== F-box/LRR-repeat protein 12 (Fbxl12), Mus musculus ==

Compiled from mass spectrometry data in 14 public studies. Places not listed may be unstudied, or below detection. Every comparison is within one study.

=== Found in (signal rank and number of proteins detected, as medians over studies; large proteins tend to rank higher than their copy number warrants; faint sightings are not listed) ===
thymus — no. 2200 of 7800 (3 studies, 2000 to 3600)
Hepa 1-6 cells — no. 3100 of 7800 (1 study)
bone marrow pro/pre-B cells — no. 2800 of 4200 (1 study)
spermatogonia — no. 3000 of 4600 (1 study)
testis — no. 5100 of 9600 (2 studies, 4500 to 5700)
CD8+ T cells — no. 4600 of 6700 (1 study)
NIH-3T3 cells — no. 4600 of 6800 (1 study)
somites — no. 5400 of 7800 (1 study)

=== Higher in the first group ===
2i + LIF medium vs serum + LIF medium [46C mouse embryonic stem cells]: 2.2x (n=2)
96 h vs 0 h [mouse embryonic stem cell-derived gastruloids]: quantified only in 96 h (n=3)
early pachytene vs zygotene spermatocytes [sorted male germ cells from mouse testis]: 1.8x (n=3)

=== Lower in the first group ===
24 h of epiblast-like cell induction vs untreated [mouse embryonic stem cells (E14TG2a) differentiated towards epiblast-like cells]: 3.5x (n=4)

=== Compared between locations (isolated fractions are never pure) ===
thymus vs spleen [Mus musculus]: quantified only in thymus (n=3)